# Os08g0359000, Os08g0359000 protein, Oryza sativa

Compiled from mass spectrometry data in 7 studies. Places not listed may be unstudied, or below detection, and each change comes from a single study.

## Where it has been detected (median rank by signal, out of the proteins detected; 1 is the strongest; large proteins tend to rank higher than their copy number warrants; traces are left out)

leaf  rank 420 of 7500 (5 studies, 240 to 2700)
seedling  rank 1500 of 4200 (1 study)
shoot  rank 1900 of 4300 (1 study)
shoot (Oryza sativa with Rhizoctonia solani)  rank 2100 of 4300 (1 study)